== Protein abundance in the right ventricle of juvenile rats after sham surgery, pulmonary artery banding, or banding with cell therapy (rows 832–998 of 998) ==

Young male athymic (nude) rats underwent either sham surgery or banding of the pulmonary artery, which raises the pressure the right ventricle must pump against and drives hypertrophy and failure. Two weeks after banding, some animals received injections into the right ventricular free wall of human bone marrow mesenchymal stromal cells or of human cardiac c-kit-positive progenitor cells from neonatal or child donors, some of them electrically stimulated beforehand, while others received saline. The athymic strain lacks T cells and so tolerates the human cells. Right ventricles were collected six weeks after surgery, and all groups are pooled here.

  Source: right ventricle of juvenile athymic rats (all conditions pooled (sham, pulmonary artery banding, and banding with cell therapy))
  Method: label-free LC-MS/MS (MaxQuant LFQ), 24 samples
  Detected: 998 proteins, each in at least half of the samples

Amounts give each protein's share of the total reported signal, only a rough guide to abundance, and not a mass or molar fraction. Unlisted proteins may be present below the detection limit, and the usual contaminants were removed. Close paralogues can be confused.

Ciapin1 (Anamorsin): 9.6 ppm; Pgp (Glycerol-3-phosphate phosphatase): 9.5 ppm, detected in 23 of 24; Pfdn2 (Prefoldin subunit 2): 9.5 ppm, detected in 23 of 24; Crk (Adapter molecule crk): 9.4 ppm; Caprin1 (Caprin-1): 9.3 ppm; Tppp3 (Tubulin polymerization-promoting protein family member 3): 9.3 ppm, detected in 22 of 24; Mtfr1l (Mitochondrial fission regulator 1-like): 9.2 ppm, detected in 21 of 24; Kars1 (Lysine--tRNA ligase): 9.2 ppm, detected in 19 of 24; Rars1 (Arginine--tRNA ligase, cytoplasmic): 9.1 ppm; Xpnpep1 (Xaa-Pro aminopeptidase 1): 9.1 ppm; Atp2a1 (Sarcoplasmic/endoplasmic reticulum calcium ATPase 1): 9 ppm, detected in 22 of 24; Prpsap2 (Phosphoribosyl pyrophosphate synthase-associated protein 2): 9 ppm; Tppp (Tubulin polymerization-promoting protein): 8.9 ppm; P20767 (Ig lambda-2 chain C region): 8.7 ppm, detected in 22 of 24; Hnrnpf (Heterogeneous nuclear ribonucleoprotein F): 8.5 ppm, detected in 23 of 24; Rad23b (UV excision repair protein RAD23 homolog B): 8.5 ppm, detected in 23 of 24.
Gnao1 (Guanine nucleotide-binding protein G(o) subunit alpha): 8.5 ppm, detected in 23 of 24; Fkbp4 (Peptidyl-prolyl cis-trans isomerase FKBP4): 8.4 ppm; Nutf2 (Nuclear transport factor 2): 8.1 ppm; Khdrbs1 (KH domain-containing, RNA-binding, signal transduction-associated protein 1): 8.1 ppm, detected in 23 of 24; Slc12a7 (Solute carrier family 12 member 7): 8 ppm; Psmc4 (26S proteasome regulatory subunit 6B): 8 ppm; Carhsp1 (Calcium-regulated heat stable protein 1): 8 ppm; Elavl2 (ELAV-like protein 2): 7.9 ppm, detected in 18 of 24; Tmpo (Lamina-associated polypeptide 2, isoform beta): 7.8 ppm, detected in 21 of 24; Sec22b (Vesicle-trafficking protein SEC22b): 7.8 ppm, detected in 17 of 24; Armt1 (Damage-control phosphatase ARMT1): 7.7 ppm; Dnm2 (Dynamin-2): 7.7 ppm; Stoml2 (Stomatin-like protein 2, mitochondrial): 7.7 ppm; Tsfm (Elongation factor Ts, mitochondrial): 7.6 ppm; Mapre2 (Microtubule-associated protein RP/EB family member 2): 7.6 ppm, detected in 22 of 24; Lap3 (Cytosol aminopeptidase): 7.5 ppm.
Arpc5l (Actin-related protein 2/3 complex subunit 5-like protein): 7.5 ppm; Tbca (Tubulin-specific chaperone A): 7.5 ppm, detected in 23 of 24; Podxl (Podocalyxin): 7.4 ppm; Mapk1 (Mitogen-activated protein kinase 1): 7.3 ppm, detected in 22 of 24; Anp32e (Acidic leucine-rich nuclear phosphoprotein 32 family member E): 7.2 ppm; Asah1 (Acid ceramidase): 7.1 ppm, detected in 23 of 24; Isoc1 (Isochorismatase domain-containing protein 1): 7.1 ppm; Acadsb (Short/branched chain specific acyl-CoA dehydrogenase, mitochondrial): 6.9 ppm, detected in 21 of 24; Dynlrb1 (Dynein light chain roadblock-type 1): 6.9 ppm; Prph (Peripherin): 6.8 ppm, detected in 22 of 24; Slc25a42 (Mitochondrial coenzyme A transporter SLC25A42): 6.7 ppm; Tmlhe (Trimethyllysine dioxygenase, mitochondrial): 6.7 ppm; Psmb4 (Proteasome subunit beta type-4): 6.6 ppm, detected in 19 of 24; Rras (Ras-related protein R-Ras): 6.6 ppm; S100a10 (Protein S100-A10): 6.6 ppm, detected in 16 of 24; Stx12 (Syntaxin-12): 6.5 ppm, detected in 22 of 24.
Gk (Glycerol kinase): 6.5 ppm, detected in 21 of 24; Ndufaf4 (NADH dehydrogenase [ubiquinone] 1 alpha subcomplex assembly factor 4): 6.5 ppm, detected in 23 of 24; Eif3e (Eukaryotic translation initiation factor 3 subunit E): 6.4 ppm, detected in 20 of 24; Pafah1b2 (Platelet-activating factor acetylhydrolase IB subunit alpha2): 6.4 ppm, detected in 23 of 24; Slc8a1 (Sodium/calcium exchanger 1): 6.2 ppm, detected in 23 of 24; Prkaa2 (5'-AMP-activated protein kinase catalytic subunit alpha-2): 6.1 ppm; Atp6v1b2 (V-type proton ATPase subunit B, brain isoform): 6.1 ppm, detected in 22 of 24; Ca1 (Carbonic anhydrase 1): 6 ppm, detected in 14 of 24; Uchl3 (Ubiquitin carboxyl-terminal hydrolase isozyme L3): 5.9 ppm, detected in 23 of 24; Dync1li1 (Cytoplasmic dynein 1 light intermediate chain 1): 5.9 ppm; Blvra (Biliverdin reductase A): 5.9 ppm, detected in 23 of 24; Psmb7 (Proteasome subunit beta type-7): 5.8 ppm, detected in 22 of 24; Uqcc2 (Ubiquinol-cytochrome-c reductase complex assembly factor 2): 5.8 ppm, detected in 22 of 24; Alad (Delta-aminolevulinic acid dehydratase): 5.8 ppm, detected in 23 of 24; Ptpn11 (Tyrosine-protein phosphatase non-receptor type 11): 5.7 ppm; Ndufaf6 (NADH dehydrogenase (ubiquinone) complex I, assembly factor 6): 5.7 ppm, detected in 19 of 24.
Plaa (Phospholipase A-2-activating protein): 5.6 ppm, detected in 17 of 24; Ptbp1 (Polypyrimidine tract-binding protein 1): 5.6 ppm, detected in 23 of 24; F13a1 (Coagulation factor XIII A chain): 5.6 ppm, detected in 22 of 24; Eif3c (Eukaryotic translation initiation factor 3 subunit C): 5.5 ppm; Wars1 (Tryptophan--tRNA ligase, cytoplasmic): 5.5 ppm, detected in 16 of 24; Adhfe1 (Hydroxyacid-oxoacid transhydrogenase, mitochondrial): 5.5 ppm, detected in 23 of 24; Iah1 (Isoamyl acetate-hydrolyzing esterase 1 homolog): 5.4 ppm, detected in 22 of 24; Mapk3 (Mitogen-activated protein kinase 3): 5.3 ppm; Dctn1 (Dynactin subunit 1): 5.3 ppm, detected in 14 of 24; Gnb3 (Guanine nucleotide-binding protein G(I)/G(S)/G(T) subunit beta-3): 5.3 ppm, detected in 23 of 24; Matr3 (Matrin-3): 5.2 ppm; Me1 (NADP-dependent malic enzyme): 5.2 ppm, detected in 23 of 24; Rnpep (Aminopeptidase B): 5.2 ppm, detected in 20 of 24; Cnp (2',3'-cyclic-nucleotide 3'-phosphodiesterase): 5 ppm, detected in 21 of 24; Hagh (Hydroxyacylglutathione hydrolase, mitochondrial): 4.9 ppm; Nlrx1 (NLR family member X1): 4.9 ppm, detected in 23 of 24.
Glrx3 (Glutaredoxin-3): 4.9 ppm; D2hgdh (D-2-hydroxyglutarate dehydrogenase, mitochondrial): 4.9 ppm; Esyt1 (Extended synaptotagmin-1): 4.9 ppm; Pea15 (Astrocytic phosphoprotein PEA-15): 4.8 ppm, detected in 23 of 24; Rpl13a (Large ribosomal subunit protein uL13): 4.8 ppm, detected in 21 of 24; Gnas (Guanine nucleotide-binding protein G(s) subunit alpha isoforms XLas): 4.7 ppm, detected in 22 of 24; Ambp (Protein AMBP): 4.7 ppm, detected in 19 of 24; Ddost (Dolichyl-diphosphooligosaccharide--protein glycosyltransferase 48 kDa subunit): 4.6 ppm, detected in 23 of 24; Mcts1 (Malignant T-cell-amplified sequence 1): 4.6 ppm, detected in 20 of 24; Ppm1a/Ppm1b (Protein phosphatase 1A): 4.5 ppm, detected in 18 of 24; Nln (Neurolysin, mitochondrial): 4.5 ppm, detected in 23 of 24; Aoc3 (Amine oxidase [copper-containing] 3): 4.5 ppm, detected in 20 of 24; Cops4 (COP9 signalosome complex subunit 4): 4.4 ppm; Mrpl10 (Large ribosomal subunit protein uL10m): 4.3 ppm; Cds2 (Phosphatidate cytidylyltransferase 2): 4.3 ppm; Csnk2a1 (Casein kinase II subunit alpha): 4.2 ppm, detected in 22 of 24.
Hdlbp (Vigilin): 4.1 ppm; Maip1 (m-AAA protease-interacting protein 1, mitochondrial): 4.1 ppm, detected in 22 of 24; Pdcd6 (Programmed cell death protein 6): 4 ppm, detected in 16 of 24; Acot7 (Cytosolic acyl coenzyme A thioester hydrolase): 4 ppm, detected in 23 of 24; Purb (Transcriptional regulator protein Pur-beta): 3.9 ppm, detected in 18 of 24; Atp1b3 (Sodium/potassium-transporting ATPase subunit beta-3): 3.9 ppm, detected in 23 of 24; Atp1a3 (Sodium/potassium-transporting ATPase subunit alpha-3): 3.9 ppm, detected in 15 of 24; Scpep1 (Retinoid-inducible serine carboxypeptidase): 3.8 ppm; Cpt1a (Carnitine O-palmitoyltransferase 1, liver isoform): 3.8 ppm, detected in 23 of 24; Memo1 (Protein MEMO1): 3.7 ppm, detected in 16 of 24; Tmed2 (Transmembrane emp24 domain-containing protein 2): 3.7 ppm, detected in 23 of 24; Tfrc (Transferrin receptor protein 1): 3.6 ppm, detected in 15 of 24; Plbd1 (Phospholipase B-like 1): 3.5 ppm, detected in 18 of 24; Sec31a (Protein transport protein Sec31A): 3.5 ppm, detected in 22 of 24; Mgll (Monoglyceride lipase): 3.5 ppm; Abhd14b (Putative protein-lysine deacylase ABHD14B): 3.4 ppm.
Nedd4 (E3 ubiquitin-protein ligase NEDD4): 3.4 ppm, detected in 21 of 24; Ptgis (Prostacyclin synthase): 3.4 ppm, detected in 23 of 24; Myh10 (Myosin-10): 3.4 ppm, detected in 22 of 24; Mcam (Cell surface glycoprotein MUC18): 3.3 ppm; Kank2 (KN motif and ankyrin repeat domain-containing protein 2): 3.2 ppm, detected in 23 of 24; Slc4a1 (Band 3 anion transport protein): 3 ppm; Etf1 (Eukaryotic peptide chain release factor subunit 1): 3 ppm; Ap1b1 (AP-1 complex subunit beta-1): 3 ppm, detected in 18 of 24; Tiprl (TIP41-like protein): 2.9 ppm, detected in 20 of 24; Nedd8 (Ubiquitin-like protein NEDD8): 2.9 ppm; Nmt1 (Glycylpeptide N-tetradecanoyltransferase 1): 2.9 ppm, detected in 19 of 24; Ufm1 (Ubiquitin-fold modifier 1): 2.9 ppm, detected in 23 of 24; Rabggta (Geranylgeranyl transferase type-2 subunit alpha): 2.8 ppm, detected in 20 of 24; Gmps (GMP synthase [glutamine-hydrolyzing]): 2.8 ppm, detected in 22 of 24; Snd1 (Staphylococcal nuclease domain-containing protein 1): 2.8 ppm, detected in 22 of 24; Sdcbp (Syntenin-1): 2.8 ppm, detected in 23 of 24.
Ctsc (Dipeptidyl peptidase 1): 2.8 ppm, detected in 20 of 24; Clic5 (Chloride intracellular channel protein 5): 2.7 ppm, detected in 21 of 24; Cops3 (COP9 signalosome complex subunit 3): 2.7 ppm, detected in 23 of 24; Rbbp7 (Histone-binding protein RBBP7): 2.6 ppm, detected in 18 of 24; Ssr4 (Translocon-associated protein subunit delta): 2.6 ppm, detected in 22 of 24; Por (NADPH--cytochrome P450 reductase): 2.6 ppm, detected in 22 of 24; Acox1 (Peroxisomal acyl-coenzyme A oxidase 1): 2.6 ppm; Snrpb/Snrpn (Small nuclear ribonucleoprotein-associated protein B): 2.5 ppm, detected in 14 of 24; Eif6 (Eukaryotic translation initiation factor 6): 2.5 ppm, detected in 20 of 24; Prkab1 (5'-AMP-activated protein kinase subunit beta-1): 2.5 ppm, detected in 23 of 24; Cuta (Protein CutA): 2.4 ppm, detected in 21 of 24; Dpp7 (Dipeptidyl peptidase 2): 2.4 ppm, detected in 23 of 24; Lias (Lipoyl synthase, mitochondrial): 2.4 ppm, detected in 16 of 24; Myl4 (Myosin light chain 4): 2.4 ppm, detected in 14 of 24; Lrrc59 (Leucine-rich repeat-containing protein 59): 2.3 ppm, detected in 23 of 24; Mapre1 (Microtubule-associated protein RP/EB family member 1): 2.2 ppm, detected in 17 of 24.
Clpx (ATP-dependent clpX-like chaperone, mitochondrial): 2.1 ppm, detected in 23 of 24; Mipep (Mitochondrial intermediate peptidase): 2.1 ppm, detected in 20 of 24; Ap2m1 (AP-2 complex subunit mu): 2.1 ppm, detected in 20 of 24; Ssb (Lupus La protein homolog): 2 ppm; Pdlim7 (PDZ and LIM domain protein 7): 2 ppm, detected in 12 of 24; Apeh (Acylamino-acid-releasing enzyme): 1.8 ppm, detected in 20 of 24; Akr1c9 (3-alpha-hydroxysteroid dehydrogenase): 1.8 ppm, detected in 20 of 24; Fam98a (Protein FAM98A): 1.7 ppm, detected in 15 of 24; Nudt2 (Bis(5'-nucleosyl)-tetraphosphatase [asymmetrical]): 1.7 ppm, detected in 17 of 24; Mrpl14 (Large ribosomal subunit protein uL14m): 1.7 ppm, detected in 13 of 24; Picalm (Phosphatidylinositol-binding clathrin assembly protein): 1.7 ppm; Nt5e (5'-nucleotidase): 1.6 ppm, detected in 17 of 24; Blmh (Bleomycin hydrolase): 1.6 ppm, detected in 13 of 24; Thop1 (Thimet oligopeptidase): 1.4 ppm, detected in 19 of 24; Ubxn1 (UBX domain-containing protein 1): 1.2 ppm, detected in 21 of 24; Copb2 (Coatomer subunit beta'): 1.2 ppm, detected in 16 of 24.
Vps25 (Vacuolar protein-sorting-associated protein 25): 1.2 ppm, detected in 20 of 24; Map2k1 (Dual specificity mitogen-activated protein kinase kinase 1): 1.2 ppm, detected in 17 of 24; Farsa (Phenylalanine--tRNA ligase alpha subunit): 0.99 ppm, detected in 18 of 24; Agrn (Agrin): 0.98 ppm, detected in 14 of 24; Aimp2 (Aminoacyl tRNA synthase complex-interacting multifunctional protein 2): 0.76 ppm, detected in 19 of 24; Cul5 (Cullin-5): 0.74 ppm, detected in 18 of 24; Thbs4 (Thrombospondin-4): 0.62 ppm, detected in 12 of 24.